## SAUSA300_1739 (Excalibur calcium-binding domain-containing protein), Staphylococcus aureus [A0A0H2XGM5]

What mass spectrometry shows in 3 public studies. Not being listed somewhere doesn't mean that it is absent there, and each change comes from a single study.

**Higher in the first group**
* 6 h vs 3 h of growth — secreted proteins from Staphylococcus aureus USA300 LAC cultures grown in TSB — 3.8-fold (n=4)
* 16 h vs 3 h of growth — secreted proteins from Staphylococcus aureus USA300 LAC cultures grown in TSB — 3.8-fold (n=4)

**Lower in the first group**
* 6 µM L15 (5 h) vs DMSO — Staphylococcus aureus USA300 Lac (JE2) cells — 2.1-fold (n=4)
* 16 h vs 3 h of growth — cells of Staphylococcus aureus USA300 LAC grown in TSB — 1.6-fold (n=4)
* growth on bovine serum vs growth on BHI — Staphylococcus aureus JE2 (MRSA) cultures grown on agar — 2.2-fold (n=5)
* growth in milk vs growth on BHI — Staphylococcus aureus JE2 (MRSA) cultures grown on agar — quantified only in BHI (n=5)
* growth in milk vs growth on bovine serum — Staphylococcus aureus JE2 (MRSA) cultures grown on agar — quantified only in Serum (n=5)